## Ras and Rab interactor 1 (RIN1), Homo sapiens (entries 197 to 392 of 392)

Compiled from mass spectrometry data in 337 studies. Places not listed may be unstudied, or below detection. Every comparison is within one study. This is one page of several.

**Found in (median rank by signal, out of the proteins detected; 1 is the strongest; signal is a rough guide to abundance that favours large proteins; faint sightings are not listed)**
• SW480 cells — #5100 of 8500 (3 studies, 4400 to 5500)
• HFFF2 cells — #4600 of 6700 (1 study)
• BT-549 cells — #4800 of 7200 (2 studies, 4700 to 4900)
• articular chondrocytes — #4800 of 7200 (1 study)
• iPSC-derived neurons — #5200 of 8200 (2 studies, 4800 to 5500)
• HepG2 cells — #5200 of 8200 (3 studies, 5100 to 5300)
• lung endothelial cells — #5400 of 8500 (1 study)
• KYSE-270 cells — #5400 of 8300 (1 study)
• colon organoids — #5200 of 7400 (1 study)
• kidney endothelial cells — #5600 of 8500 (1 study)
• brain endothelial cells — #5900 of 8500 (1 study)
• embryonic stem cells — #6200 of 9000 (1 study)

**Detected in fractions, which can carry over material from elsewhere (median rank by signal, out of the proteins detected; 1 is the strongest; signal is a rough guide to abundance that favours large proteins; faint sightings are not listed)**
• angular gyrus, sarkosyl-insoluble fraction — #800 of 7500 (1 study)
• OVCAR-8 cells, cell surface — #360 of 1300 (1 study)
• fibroblasts, cytosol — #1200 of 6100 (1 study)
• fibroblasts, cytosol (Homo sapiens with Murine respirovirus) — #1400 of 5900 (1 study)
• IMR-90 cells, insoluble fraction — #1800 of 7300 (1 study)

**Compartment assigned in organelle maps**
• cytosol — NCI-H2009 cells, SGBS preadipocytes, A549 cells
• cytoplasm — MRC-5 cells, fibroblasts

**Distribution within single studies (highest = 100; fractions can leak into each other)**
• pleura cancer cell lines 100, thyroid cancer cells 65, autonomic ganglia cancer cell lines 27, stomach cancer cell lines 25, down to prostate cancer cell lines 4
• HCC1569 cells 100, HCC1937 cells 96, BT-549 cells 63, HCC1954 cells 43, down to LCC2 cells 20
• HCC38 cells 100, SUM149PT cells 92, BT-20 cells 68, HCC1143 cells 61, down to T47D cells 31
• HCC2157 cells 100, MDA-MB-231 cells 58, HCC1937 cells 45, MDA-MB-468 cells 44, down to SUM185PE cells 27
• foreskin fibroblasts 100, embryoid bodies 19, induced pluripotent stem cells 15
• RKO cells 100, HT-29 cells 97, induced pluripotent stem cells 48
• foreskin fibroblasts 100, embryoid bodies 27, embryonic stem cells 25
• RPMI-7951 cells 100, A375 cells 58, SK-MEL-3 cells 48, G-361 cells 46, down to SK-MEL-1 cells 28
• SUP-B15 cells 100, SEM cells 90, TMD5 cells 87, COG-LL-402h cells 81, down to REH cells 10
• SU.86.86 cells 100, KYSE-270 cells 40, TT cells 3
• CAL-33 cells 100, SK-N-AS cells 79, HEK293T cells 53, Jurkat cells 24
• RPE1 cells 100, U2OS cells 70, HCT116 cells 58, HEK293T cells 6
• SNU-387 cells 100, HLE cells 35, HLF cells 31, PH5CH hepatocytes 13, down to Hep3B cells 1
• SK-MEL-147 cells 100, NCI-H2030 cells 79, BLM cells 62, SK-MEL-2 cells 62, down to MCF7 cells 12
• AsPC-1 cells 100, PANC-1 cells 47, SW1990 cells 37, Panc 10.05 cells 34, down to HPAC cells 6
• SNU-387 cells 100, HLE cells 35, HLF cells 32, PH5CH-LTm cells 14, down to Hep3B cells 1
• JHOC-5 cells 100, ES-2 cells 81, A2780 cells 48, IGROV1 cells 33, down to CaOV3 cells 26

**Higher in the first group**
• human A549 lung adenocarcinoma cells | bleomycin (60 ug/mL, 72 h) vs DMSO control | 1.7× (n=5)
• human A673 Ewing sarcoma cells with doxycycline-inducible EWSR1-FLI1 shRNA | doxycycline-induced EWSR1-FLI1 knockdown vs untreated | 3.2× (n=3)
• human AC16 cardiomyocyte cell line cells | shRPL3 with RPL3L expression vs parental RPL3-expressing cells, both with doxycycline for 8 days | 2.1× (n=3)
• human Calu-3 cells | SARS-CoV-2 infection (24 h) vs mock | 1.4× (n=3)
• human GSC456 glioblastoma stem cells | YRDC knockdown vs control knockdown, both in high threonine medium | 1.4× (n=4)
• human induced pluripotent stem cells differentiated into keratinocytes in culture | passage 0 vs day 17 of differentiation | 2.5× (n=5)
• human K029A melanoma cells | chronic BRAF-inhibitor resistant vs parental, both DMSO-treated | 3× (n=3)
• human K562 chronic myeloid leukemia cells and their imatinib-resistant derivative ImR | imatinib-resistant ImR vs parental K562, both drug-free | 2.2× (n=4)
• early-stage non-small cell lung cancer tumours | squamous cell carcinoma vs adenocarcinoma | 1.3× (n=32)
• human MDA-MB-435 cells | CPYPP (10 µM, 24 h) vs untreated | 2.5× (n=2)
• human OV231 ovarian cancer cells | wheldone (1 µM, 24 h) vs DMSO | 1.5× (n=3)
• human PC3 prostate cancer cells vs human RWPE-1 benign prostate epithelial cells | PC3 prostate cancer cells vs benign RWPE-1 cells, both in MEM | 3.2× (n=3)
• human RD-ES Ewing sarcoma cells with doxycycline-inducible EWSR1-FLI1 shRNA | doxycycline-induced EWSR1-FLI1 knockdown vs untreated | 1.6× (n=3)
• human ReNcell neural stem cells differentiated into neurons | day 18 vs day 0 of neuronal induction, 2D culture | 1.5× (n=2)
• human induced pluripotent stem cell-derived retinal pigment epithelium monolayers | 48 h after enzymatic dissociation vs undissociated monolayer | 1.5× (n=3)
• human RWPE-1 benign prostate epithelial cells | KSFM vs MEM culture medium in RWPE-1 cells | 1.5× (n=3)
• human SEM B-cell acute lymphoblastic leukemia cells carrying an auxin-inducible degron on CTCF | CTCF degradation by IAA (48 h) vs untreated | 1.5× (n=3)
• full-thickness skin biopsies from leg wounds of healthy older adults | 7 days after wounding vs 1 day after wounding | 1.3× (n=14)
• human SW620 colorectal adenocarcinoma cells vs human SW480 colorectal adenocarcinoma cells | SW620 vs SW480 cells | 1.4× (n=3)
• human U2OS osteosarcoma cells | Nutlin-3a (24 h) vs DMSO, in parental cells | 1.9× (n=10)
• human U2OS osteosarcoma cells | Nutlin-3a (24 h) vs DMSO, in RFX7 knock-out cells | 1.9× (n=10)

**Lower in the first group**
• human 22Rv1 prostate cancer cells vs human RWPE-1 benign prostate epithelial cells | 22Rv1 prostate cancer cells vs benign RWPE-1 cells, both in MEM | 3.9× (n=3)
• human A375 melanoma cells | CR-1-31-B (10 nM, 36 h) vs DMSO | 1.8× (n=4)
• BRAF-inhibitor-resistant human A375R melanoma cells selected with PLX4032 | CR-1-31-B (10 nM, 36 h) vs DMSO | 1.8× (n=4)
• human ASC/TERT1 adipose-derived mesenchymal stem cells carrying an empty vector | osteogenic induction for 14 days vs growth medium (day 0), mock control cells | 2.2× (n=3)
• human ASC/TERT1 adipose-derived mesenchymal stem cells carrying a control shRNA vector | osteogenic induction for 14 days vs growth medium (day 0), control shRNA cells | 2.3× (n=3)
• human BxPC-3 pancreatic ductal adenocarcinoma cells | RS-35d (20 µM, 24 h) vs DMSO vehicle | 3.8× (n=3)
• cultured human cells | covalent PIN1 inhibitor CL41 vs DMSO | 1.6× (n=2)
• cultured human cells | covalent PIN1 inhibitor CL71 vs DMSO | 1.5× (n=2)
• cultured human cells | covalent PIN1 inhibitor CL74 vs DMSO | 1.3× (n=2)
• cultured human cells (FamC set) | Torin plus CK2 inhibitor vs Torin alone | 1.7× (n=4)
• cultured human cells (FamB set) | Torin plus CK2 inhibitor vs Torin alone | 1.7× (n=4)
• normal human dermal fibroblasts cultured in vitro | conversion into adipocyte-like cells vs non-converted fibroblasts | quantified only in Fibroblasts (n=6)
• human neural stem cells differentiated in culture for 14 days vs human neural stem cells in culture | 14 days of differentiation (PBS) vs undifferentiated | quantified only in undifferentiated (n=3)
• adipocytes differentiated in culture from stromal vascular fraction cells of human subcutaneous adipose tissue | rosiglitazone vs solvent control | 2.7× (n=7)
• laser-microdissected epithelial cells from human fallopian tube lesions and high-grade serous carcinoma | STIL vs FOXJ1-negative epithelium | 1.6× (n=8)
• laser-microdissected epithelial cells from human fallopian tube lesions and high-grade serous carcinoma | p53 signature vs FOXJ1-negative epithelium | 1.6× (n=5)
• patient-derived GNS166 glioma stem cells cultured as adherent neural stem cell cultures | 5 µM FRB44 vs untreated | 1.7× (n=4)
• patient-derived GNS166 glioma stem cells cultured as adherent neural stem cell cultures | 5 µM FRB56 vs untreated | 1.7× (n=4)
• human HCT116 colorectal cancer cells | BRG1 knockout after 8 months vs early time point | 1.3× (n=2)
• human embryonic stem cell-derived skeletal muscle myotubes (GENEA016 line) differentiated in culture | testosterone, follistatin and myokine cocktail combined vs untreated | 2.3× (n=3)
• human embryonic stem cell-derived skeletal muscle myotubes (GENEA016 line) differentiated in culture | follistatin vs untreated | 2.2× (n=3)
• human HFF-1 foreskin fibroblasts | HCMV infection (48 h) vs mock, in wild-type cells | 1.9× (n=4)
• human HFF-1 foreskin fibroblasts | HCMV infection (72 h) vs mock, in wild-type cells | 1.8× (n=4)
• human HFF-1 foreskin fibroblasts | HCMV infection (72 h) vs mock, in ZAP knockout cells | 1.6× (n=4)
• human HFF-1 foreskin fibroblast cells | monkeypox virus infection (24 h) vs mock infection (24 h) | 2× (n=5)
• human HFFF-TERT fibroblasts | vaccinia virus 18 h vs 18 h mock | 1.3× (n=3)
• human HT-1080 fibrosarcoma cells | miR-940 overexpression vs control pre-miR transfection | 1.6× (n=4)
• proliferative early-passage human IMR90 lung fibroblasts | DMAG-17 (3 days) vs untreated | 6× (n=3)
• H9 human embryonic stem cells differentiating into induced neurons by NGN2 induction | day 1 vs day 0 of neuronal differentiation | 1.9× (n=2)
• H9 human embryonic stem cells differentiating into induced neurons by NGN2 induction | day 4 vs day 0 of neuronal differentiation | 1.4× (n=2)
• H9 human embryonic stem cells differentiating into induced neurons by NGN2 induction | day 6 vs day 0 of neuronal differentiation | 2.6× (n=2)
• H9 human embryonic stem cells differentiating into induced neurons by NGN2 induction | day 8 vs day 0 of neuronal differentiation | 2.3× (n=2); this study has 2 more such comparisons
• human induced pluripotent stem cells 201B7 vs human dermal fibroblasts HDF1388 in culture | iPSC 201B7 vs parental dermal fibroblasts | 3.9× (n=3)
• human KOLF2.1J iPSCs differentiated into neurons in culture | day 7 of neuronal differentiation vs undifferentiated iPSCs | 2.3× (n=5)
• human KOLF2.1J iPSCs differentiated into neurons in culture | day 10 of neuronal differentiation vs undifferentiated iPSCs | 2× (n=5)
• human KOLF2.1J iPSCs differentiated into neurons in culture | day 14 of neuronal differentiation vs undifferentiated iPSCs | 1.6× (n=5)
• human KOLF2.1J iPSCs differentiated into neurons in culture | day 21 of neuronal differentiation vs undifferentiated iPSCs | 1.7× (n=5)
• human KOLF2.1J iPSCs differentiated into neurons in culture | day 28 of neuronal differentiation vs undifferentiated iPSCs | quantified only in day 0 (n=5)
• human Ff-I01 iPSCs differentiated into hepatocyte-like cells in 2D culture | day 7 of differentiation vs day 0 iPSCs | 10× (n=3)
• human Ff-I01 iPSCs differentiated into hepatocyte-like cells in 2D culture | day 9 of differentiation vs day 0 iPSCs | 15× (n=3)
• human Ff-I01 iPSCs differentiated into hepatocyte-like cells in 2D culture | day 11 of differentiation vs day 0 iPSCs | 12× (n=3)
• human Ff-I01 iPSCs differentiated into hepatocyte-like cells in 2D culture | day 13 of differentiation vs day 0 iPSCs | 6.5× (n=3); this study has 2 more such comparisons
• human jejunal enteroids derived from adult stem cells | basal-out suspension culture vs Matrigel culture, both in differentiation medium for 6 days | 1.7× (n=4)
• human jejunal enteroids derived from adult stem cells | apical-out suspension culture vs Matrigel culture, both in differentiation medium for 6 days | 2.6× (n=4)
• human LNCaP prostate cancer cells vs human RWPE-1 benign prostate epithelial cells | LNCaP prostate cancer cells vs benign RWPE-1 cells, both in MEM | quantified only in RWPE-1 MEM (n=3)
• early-stage non-small cell lung cancer tumours | large cell neuroendocrine carcinoma vs adenocarcinoma | 1.5× (n=10)
• human LX-2 hepatic stellate cell line lysates | TGF-β1 vs untreated | 1.7× (n=6)
• human MCF10A cells | TGF-β1 (10 days) vs untreated | 1.4× (n=2)
• human MCF-7 breast cancer cells FACS-sorted from 3D spheroids | co-culture with neural progenitor cells vs spheroids alone | 1.4× (n=4)
• human MCF7 breast cancer cells | long-term estrogen-deprived (LTED) vs parental, both serum-starved and unstimulated | 2.4× (n=3)
• human MCF7 breast cancer cells | tamoxifen-resistant (TAMR) vs parental, both serum-starved and unstimulated | quantified only in parental 0 min (n=3)
• human MCF7 breast cancer cells | long-term estrogen-deprived (LTED) cells in their own estrogen-free medium vs parental cells in normal medium | 7.7× (n=3)
• human MCF7 breast cancer cells | long-term estrogen deprivation vs parental regular medium | 4.4× (n=3)
• primary human myotubes differentiated in culture from skeletal muscle myoblasts in serum-free medium | day 10 vs day 1 of differentiation, with IGF1 | 1.9× (n=4)
• human PANC-1 pancreatic cancer cells | RMC-7977 (24 h) vs DMSO | 1.6× (n=3)
• human PANC-1 pancreatic cancer cells | RMC-7977 (168 h) vs DMSO | 2.4× (n=3)
• human PaTu-8902 pancreatic cancer cells | 5 uM brequinar (7 days) vs DMSO | 1.4× (n=3)
• in vitro differentiated human SGBS adipocytes | rosiglitazone vs DMSO (8 days) | 1.7× (n=3)
• in vitro differentiated human SGBS adipocytes | 10 µM TBBPA vs DMSO (8 days) | 1.6× (n=4)
• in vitro differentiated human SGBS adipocytes | 10 µM TBBPS vs DMSO (8 days) | 1.7× (n=4)
• in vitro differentiated human SGBS adipocytes | 10 µM TCBPS vs DMSO (8 days) | 1.6× (n=4)
• human SH-SY5Y neuroblastoma cells | differentiation for 10 days vs undifferentiated, wild type | 3× (n=3)
• vastus lateralis skeletal muscle of adult men | long-term endurance training vs untrained, in men | 1.7× (n=9)
• human SK-MEL-2 melanoma cells | CDS2 knockout vs control sgRNA | 1.7× (n=4)
• PMA-differentiated human THP-1 macrophages | MVA infection (12 h) vs mock-infected (12 h) | 1.4× (n=2)
• PMA-differentiated human THP-1 macrophages | MVA infection with cytosine arabinoside (12 h) vs mock-infected (12 h) | 1.4× (n=2)
• tissue-engineered human veins | reconditioning with whole blood vs decellularized | 1.4× (n=15)
• human WI-38 fibroblast cells | aging vs control | 2.8×

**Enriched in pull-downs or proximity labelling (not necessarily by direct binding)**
• anti-FLAG pull-downs from human MDA-MB-231 cells | Flag-UBL3 pull-down vs Flag-UBL3 C113/114A mutant pull-down | quantified only in Flag-UBL3 (n=3)
• streptavidin pull-downs from a human pancreatic cell line (KP4, Suit-2 or h6c7) expressing BirA* constructs | BirA*-KRasG12V pull-down vs BirA* alone, cells on plastic dishes | 4.2× (n=3)
• anti-GFP pull-downs from human U2OS cells | GFP-VPS4a pull-down vs GFP control pull-down | quantified only in VPS4a bait (n=3)

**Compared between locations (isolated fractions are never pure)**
• Homo sapiens CD4+ T cells | nucleus vs cytosol, resting cells | 3.2× lower (n=3)
• Homo sapiens CD4+ T cells | membrane/organelle fraction vs cytosol, resting cells | 2.7× lower (n=3)
• laser-microdissected epithelial cells from human fallopian tube lesions and high-grade serous carcinoma | FOXJ1-positive vs FOXJ1-negative epithelium | 2× higher (n=25)
• Homo sapiens | fibroblasts vs iPSCs | 6.1× higher (n=3)
• Homo sapiens | foreskin fibroblasts vs H9 embryonic stem cells | 3.8× higher (n=3)
• Homo sapiens foreskin fibroblasts | nuclear vs cytoplasmic fraction, mock-infected | 1.5× lower (n=3)
• Homo sapiens | HepG2 cells vs PH5CH hepatocytes | 3.7× lower (n=3)
• Homo sapiens | HLE cells vs PH5CH hepatocytes | 2.7× higher (n=3)
• Homo sapiens | HT-29 cells vs iPSCs | 2× higher (n=3)
• human neural stem cells | nucleus vs cytosol | 1.9× lower (n=4)
• Homo sapiens | islets vs exocrine tissue, non-pregnant | 1.5× higher (n=6)
• Homo sapiens | RKO cells vs iPSCs | 2.1× higher (n=3)
• Homo sapiens | fibroblast-like synoviocytes vs mesenchymal stromal cells | 5× higher (n=5)

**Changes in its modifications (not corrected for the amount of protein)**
• S11 phosphorylation (Q13671): human cardiac myocytes (HCM) in culture | 10% serum (10 min) vs untreated | 2× higher (n=4)
• S16 phosphorylation (Q13671): human cardiac myocytes (HCM) in culture | 10% serum (10 min) vs untreated | 1.9× higher (n=4)
• S210 phosphorylation (Q13671): human BT-474 cells | 10% serum (10 min) vs untreated | 2.1× higher (n=4)
• S210 phosphorylation (Q13671): human cardiac myocytes (HCM) in culture | 10% serum (10 min) vs untreated | 2× higher (n=4)
• S210 phosphorylation (Q13671): human DLD-1 cells | 10% serum (10 min) vs untreated | 6.4× higher (n=4)
• S210 phosphorylation (Q13671): human MIA PaCa-2 pancreatic cancer cells | MRTX1257 (24 h) vs DMSO | 1.5× lower (n=4)
• S210 phosphorylation (Q13671): human OVCAR5 ovarian cancer cells | cisplatin for 24 h vs untreated, V5 control cells | 2× lower (n=4)
• S258 phosphorylation (Q13671): human cardiac myocytes (HCM) in culture | 10% serum (10 min) vs untreated | 4× higher (n=4)
• S258 phosphorylation (Q13671): human RPE-1 retinal pigment epithelial cells | kinase-dead DYRK1A(K188R)-SFB vs wild-type DYRK1A-SFB overexpression | 1.7× higher (n=4)
• S258 phosphorylation (Q13671): human WM239a melanoma cells stably expressing BRAF V600E | trametinib (1 µM, 2 h) vs DMSO | 5.7× lower (n=4)
• S291 phosphorylation (Q13671): human RPE1 epithelial cells | DYRK1B-SFB overexpression (doxycycline, 36 h) vs DYRK1B control line | 1.7× higher (n=2)
• S291+S292 phosphorylation (Q13671): human PC3 prostate cancer cells | 10 µM KBU2046 (4 h) vs vehicle | 1.6× higher (n=3)
• S292 phosphorylation (Q13671): human NCI-H358 lung cancer cells | MRTX1257 (72 h) vs DMSO | 2.1× lower (n=4)
• S292 phosphorylation (Q13671): human RPE-1 retinal pigment epithelial cells | DYRK1A(WT)-SFB overexpression vs parental | 1.8× lower (n=4)
• S292 phosphorylation (Q13671): human RPE-1 retinal pigment epithelial cells | kinase-dead DYRK1A(K188R)-SFB vs wild-type DYRK1A-SFB overexpression | 1.9× higher (n=4)
• S3 phosphorylation (Q13671): human cardiac myocytes (HCM) in culture | 10% serum (10 min) vs untreated | 1.7× higher (n=4)
• S3 phosphorylation (Q13671): human HCT116 cells | Salmonella infection (30 min) vs uninfected | 3.6× higher (n=3)
• S3 phosphorylation (Q13671): human HCT116 cells | Salmonella infection (2 h) vs uninfected | 2.5× higher (n=3)
• S333 phosphorylation (Q13671): human foreskin fibroblast HFF-1 cells | monkeypox virus infection (24 h) vs mock | quantified only in mock 24 h (n=5)
• S333 phosphorylation (Q13671): human OVCAR5 ovarian cancer cells | cisplatin for 24 h vs untreated, V5-CT45 cells | 1.8× higher (n=4)
• S333 phosphorylation (Q13671): human retinal pigment epithelial cells | USP7 inhibitor (2 h) vs untreated | 1.8× lower (n=3)
• S333 phosphorylation (Q13671): human retinal pigment epithelial cells | USP7 inhibitor (4 h) vs untreated | 2.1× lower (n=2)
• S333 phosphorylation (Q13671): differentiated human SGBS adipocytes at day 12 vs human SGBS preadipocytes | differentiated adipocytes (solvent) vs preadipocytes | 3.9× lower (n=4)
• S333 phosphorylation (Q13671): human U251 glioblastoma cells | 10 µM ALGERNON (72 h) vs untreated | 2.1× lower (n=4)
• S337 phosphorylation (Q13671): human DLD-1 cells | 10% serum (10 min) vs untreated | 9× lower (n=4)
• S337 phosphorylation (Q13671): human NCI-H358 lung cancer cells | MRTX1257 (72 h) vs DMSO | 1.4× lower (n=4)
• S337 phosphorylation (Q13671): human foreskin fibroblast HFF-1 cells | monkeypox virus infection (24 h) vs mock | quantified only in mock 24 h (n=5)
• S337 phosphorylation (Q13671): human OVCAR5 ovarian cancer cells | cisplatin for 24 h vs untreated, V5-CT45 cells | 1.9× higher (n=4)
• S337 phosphorylation (Q13671): human retinal pigment epithelial cells | USP7 inhibitor (2 h) vs untreated | 1.6× lower (n=3)
• S337 phosphorylation (Q13671): human retinal pigment epithelial cells | USP7 inhibitor (4 h) vs untreated | 2× lower (n=2)
• S337 phosphorylation (Q13671): human retinal pigment epithelial cells | okadaic acid vs untreated | 1.4× lower (n=3)
• S337 phosphorylation (Q13671): differentiated human SGBS adipocytes at day 12 vs human SGBS preadipocytes | differentiated adipocytes (solvent) vs preadipocytes | 2.2× lower (n=4)
• S337 phosphorylation (Q13671): human SW-480 colorectal adenocarcinoma cells | LB-100 (4 µM, 12 h) vs untreated | 1.7× higher (n=4)
• S337 phosphorylation (Q13671): human U251 glioblastoma cells | 10 µM ALGERNON (72 h) vs untreated | 2.1× lower (n=4)
• S349 phosphorylation (Q13671): human RPE-1 retinal pigment epithelial cells | DYRK1A(WT)-SFB overexpression vs parental | 1.4× lower (n=4)
• S351 phosphorylation (Q13671): human cardiac myocytes (HCM) in culture | 10% serum (10 min) vs untreated | 1.5× lower (n=4)
• S351 phosphorylation (Q13671): human MCF7 breast cancer cells | long-term estrogen-deprived (LTED) vs parental, both serum-starved and unstimulated | 4.6× lower (n=3)
• S351 phosphorylation (Q13671): human MCF7 breast cancer cells | long-term estrogen-deprived (LTED) cells in their own estrogen-free medium vs parental cells in normal medium | 5.1× lower (n=3)
• S351 phosphorylation (Q13671): human OVCAR5 ovarian cancer cells | cisplatin for 24 h vs untreated, V5-CT45 cells | 1.8× lower (n=4)
• S351 phosphorylation (Q13671): human PANC-1 pancreatic carcinoma cells | vvDD-IL2 vaccinia virus infection vs mock | 1.3× lower (n=4)
• S461 phosphorylation (Q13671): human retinal pigment epithelial cells | USP7 inhibitor (2 h) vs untreated | 2.3× higher (n=3)
• S461 phosphorylation (Q13671): human retinal pigment epithelial cells | USP7 inhibitor (4 h) vs untreated | 2.6× higher (n=2)
• S611 phosphorylation (Q13671): human cardiac myocytes (HCM) in culture | 10% serum (10 min) vs untreated | 1.5× higher (n=4)
• S611 phosphorylation (Q13671): human retinal pigment epithelial cells | USP7 inhibitor (2 h) vs untreated | 1.8× higher (n=3)
• S611 phosphorylation (Q13671): human retinal pigment epithelial cells | USP7 inhibitor (4 h) vs untreated | 2.2× higher (n=2)
• S611 phosphorylation (Q13671): human retinal pigment epithelial cells | okadaic acid vs untreated | 2.4× higher (n=3)
• S719 phosphorylation (Q13671): human retinal pigment epithelial cells | okadaic acid vs untreated | 1.6× higher (n=3)
• S726 phosphorylation (Q13671): human HaCaT cells | 10% serum (10 min) vs untreated | 6.7× higher (n=4)
• T336 phosphorylation (Q13671): human retinal pigment epithelial cells | USP7 inhibitor (2 h) vs untreated | 1.9× lower (n=3)
• T336 phosphorylation (Q13671): human retinal pigment epithelial cells | USP7 inhibitor (4 h) vs untreated | 2.5× lower (n=2)
• T336 phosphorylation (Q13671): human retinal pigment epithelial cells | okadaic acid vs untreated | 1.5× lower (n=3)
• Y36 phosphorylation (Q13671): human cardiac myocytes (HCM) in culture | 10% serum (10 min) vs untreated | 1.6× higher (n=4)
• Y36 phosphorylation (Q13671): human HaCaT cells | 10% serum (10 min) vs untreated | 1.7× higher (n=4)
• Y632 phosphorylation (Q13671): human OVCAR-8 ovarian cancer cells | brigatinib (2.5 µM, 24 h) vs untreated | 2.3× lower (n=3)
• Y676 phosphorylation (Q13671): human cardiac myocytes (HCM) in culture | 10% serum (10 min) vs untreated | 4.9× higher (n=4)